Title: Early endosome fraction isolated from human ARPE-19 retinal pigment epithelial cells (rows 1–284 of 2562)

Early endosomes receive material internalized from the cell surface and sort it either back to the plasma membrane or onward toward late endosomes and lysosomes. They were isolated from unmodified control cells of the human retinal pigment epithelial line ARPE-19. The study examines how endosomal maturation shapes degradation and vesicle release.

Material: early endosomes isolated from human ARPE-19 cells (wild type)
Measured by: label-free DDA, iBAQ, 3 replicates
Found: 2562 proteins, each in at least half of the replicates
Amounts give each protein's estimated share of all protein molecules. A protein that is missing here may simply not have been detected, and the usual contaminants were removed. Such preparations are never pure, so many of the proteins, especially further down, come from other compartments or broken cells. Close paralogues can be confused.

ACTG1 — 5.9%
ANXA2/ANXA2P2 — 4.5%
GNG12 — 3.1%
CD59 — 2.4%
SLC2A1 — 1.9%
BSG — 1.8%
CALM2 — 1.7%
ALDOA — 1.4%
ITGB1 — 1.2%
CD151 — 1.1%
PKM — 1%
UBB — 1%
GNB1 — 0.98%
GNAI2 — 0.88%
ITGA3 — 0.77%
SLC3A2 — 0.73%
ATP1A1 — 0.72%
RAC1 — 0.7%
SLC16A3 — 0.69%
PSAP — 0.66%
CALR — 0.66%
MSN — 0.65%
CTSD — 0.57%
VAMP3 — 0.55%
RRAS2 — 0.51%
MYL6 — 0.5%
CTNNA1 — 0.48%
RAB1A — 0.48%
TFRC — 0.48%
CD9 — 0.47%
GAPDH — 0.45%
M6PR — 0.44%
RALA — 0.44%
RAB11B — 0.44%
CALU — 0.4%
NUCB1 — 0.4%
RAB6A — 0.39%
SLC7A5 — 0.39%
TMED10 — 0.39%
HSPA5 — 0.38%
VIM — 0.37%
B2M — 0.36%
LAMP1 — 0.36%
EZR — 0.35%
CD99 — 0.35%
ATP1B1 — 0.35%
CTNNB1 — 0.34%
PLP2 — 0.34%
HLA-A — 0.33%
S100A10 — 0.33%
TMED2 — 0.32%
RAP1B/RAP1BL — 0.32%
CD44 — 0.31%
RAB10 — 0.31%
RHOA — 0.31%
P4HB — 0.3%
GPNMB — 0.3%
CRYAB — 0.3%
CYSTM1 — 0.3%
SLC16A1 — 0.29%
RAB7A — 0.29%
PPIB — 0.29%
ACTC1/ACTG2/ACTA1/… — 0.29%
GPRC5A — 0.28%
ACTN4 — 0.28%
GNB2 — 0.27%
CD63 — 0.27%
HSP90B1 — 0.26%
CYBRD1 — 0.26%
RAB5C — 0.26%
MYO1C — 0.26%
RCN1 — 0.25%
AP2B1 — 0.25%
CTNND1 — 0.24%
AP2M1 — 0.24%
CDC42 — 0.24%
PRKCSH — 0.23%
GNAI3 — 0.23%
MYH9 — 0.23%
GNAI1 — 0.23%
TMED7 — 0.23%
STX7 — 0.22%
ATP2B4 — 0.22%
TM9SF3 — 0.22%
RPL18 — 0.21%
LGALS3 — 0.2%
SDF4 — 0.2%
EEA1 — 0.2%
CAV1 — 0.2%
ITGAV — 0.2%
YWHAZ — 0.19%
CD276 — 0.19%
SNX2 — 0.19%
NT5E — 0.19%
ARL8B — 0.19%
TMEM47 — 0.18%
GNAQ — 0.18%
MYOF — 0.18%
HSD17B2 — 0.18%
NUCB2 — 0.18%
NPTN — 0.18%
ALCAM — 0.18%
GNAS — 0.18%
TKT — 0.18%
CADM4 — 0.18%
LAMP2 — 0.18%
TMED9 — 0.17%
SEC22B — 0.17%
RDX — 0.17%
RPL35 — 0.17%
WDFY1 — 0.16%
RPL26 — 0.16%
RAB2A — 0.16%
SCAMP3 — 0.16%
CD47 — 0.16%
CNP — 0.16%
CANX — 0.16%
RPL36AL — 0.16%
EGFR — 0.16%
RPL29 — 0.16%
AP2S1 — 0.16%
MAL2 — 0.15%
FAM3C — 0.15%
GPI — 0.15%
RPL13 — 0.15%
RPL37A — 0.15%
PLXDC2 — 0.15%
BCAP31 — 0.15%
GALNT2 — 0.15%
PGRMC2 — 0.15%
MMP14 — 0.15%
IFITM3/IFITM1/IFITM2 — 0.14%
RPL7 — 0.14%
LMAN2 — 0.14%
CDH2 — 0.14%
RPL31 — 0.14%
RPL7A — 0.14%
RPL6 — 0.14%
FLOT1 — 0.14%
LDHA — 0.14%
AP2A1 — 0.14%
RAB14 — 0.14%
EEF1A1P5/EEF1A1 — 0.14%
FLOT2 — 0.14%
GLG1 — 0.14%
TM9SF2 — 0.13%
BASP1 — 0.13%
SCARB2 — 0.13%
LMAN1 — 0.13%
RPL28 — 0.13%
RPL19 — 0.13%
LRP1 — 0.13%
SNX3 — 0.13%
TAGLN2 — 0.13%
VAPA — 0.13%
ACTB — 0.13%
CXADR — 0.13%
IQGAP1 — 0.13%
PPP1CA — 0.12%
RPL27A — 0.12%
HSPA8 — 0.12%
RPL23A — 0.12%
RPL8 — 0.12%
STX4 — 0.12%
RAB1B/RAB1C — 0.12%
ATP1B3 — 0.12%
FLNA — 0.12%
TIMP3 — 0.12%
AHNAK — 0.12%
SCAMP2 — 0.12%
RHOG — 0.12%
KDELR1/KDELR2 — 0.11%
RAB8A — 0.11%
EPB41L2 — 0.11%
CDH17 — 0.11%
PVR — 0.11%
RPL15 — 0.11%
RAB8B — 0.11%
PLSCR1 — 0.11%
GNA11 — 0.11%
CD81 — 0.11%
REEP5 — 0.11%
SERPINH1 — 0.11%
YWHAE — 0.11%
RAB32 — 0.11%
SPARC — 0.11%
RPL10 — 0.11%
PRNP — 0.1%
SLC7A8 — 0.1%
SCAMP4 — 0.1%
MELTF — 0.1%
RPL18A — 0.1%
RPL4 — 0.1%
NHERF1 — 0.1%
EPB41L1 — 0.1%
BCAM — 0.1%
RAB21 — 0.1%
TXNDC5 — 0.099%
RPLP0/RPLP0P6 — 0.099%
MPZL1 — 0.098%
RPL22 — 0.098%
SYNGR2 — 0.098%
IGFBP7 — 0.098%
ARL6IP5 — 0.098%
IGF2R — 0.097%
TMBIM1 — 0.097%
ZFPL1 — 0.097%
PGRMC1 — 0.096%
RPL27 — 0.096%
PI4K2A — 0.096%
ENO1 — 0.096%
GANAB — 0.096%
ALDH3B1 — 0.095%
SPCS2 — 0.094%
PDIA6 — 0.094%
GLIPR2 — 0.094%
ATP6V0D1 — 0.094%
TMED4 — 0.093%
CORO1C — 0.093%
RPL30 — 0.093%
DHCR7 — 0.093%
ATP6V1A — 0.092%
APP — 0.091%
GBA1 — 0.091%
DLG1 — 0.09%
ICAM1 — 0.09%
RPLP2 — 0.089%
ERGIC3 — 0.088%
CD58 — 0.088%
ATP6V1E1 — 0.088%
RPL34 — 0.088%
EPHA2 — 0.087%
GPC4 — 0.087%
RAP1A — 0.086%
SNX5 — 0.086%
GNA13 — 0.085%
MGST1 — 0.085%
SCAMP1 — 0.084%
PICALM — 0.084%
SPTAN1 — 0.084%
S100A6 — 0.084%
AP2A2 — 0.083%
SLC29A1 — 0.083%
RER1 — 0.083%
RPL35A — 0.082%
ATP6V0C — 0.082%
ARPC4 — 0.082%
PDIA3 — 0.082%
RAB35 — 0.082%
SLC38A1 — 0.081%
PPIA — 0.081%
CD55 — 0.081%
STXBP3 — 0.081%
MYL12A/MYL12B — 0.081%
TMED1 — 0.08%
VAMP5 — 0.08%
RPL3 — 0.08%
RPL12 — 0.08%
TSPAN13 — 0.079%
RAB13 — 0.079%
NQO1 — 0.079%
RPL13A — 0.078%
ATP6V1B2 — 0.078%
LITAF — 0.078%
EHD1 — 0.078%
LAMTOR4 — 0.077%
RPL32 — 0.075%
PDGFRB — 0.074%
HSD17B12 — 0.073%
SLC35B2 — 0.073%
TLN1 — 0.073%
ITGB5 — 0.073%
DNAJC5 — 0.072%
ITGA1 — 0.072%
PODXL — 0.071%
RPS27L — 0.071%
RPL21 — 0.07%
TSPAN10 — 0.07%
RPL11 — 0.069%
SLC35F6 — 0.069%
NECTIN2 — 0.069%
DAD1 — 0.069%
CKAP4 — 0.068%
PGK1 — 0.068%

Cargo and recycling machinery of the endocytic route rank high, including the transferrin receptor, VAMP3, RAB11B, mannose-6-phosphate receptors and many plasma membrane proteins such as integrins, basigin and transporters. Endoplasmic reticulum proteins (calreticulin, BiP, calumenin), lysosomal markers (LAMP1, cathepsin D) and glycolytic enzymes are also present, so the fraction is enriched rather than pure.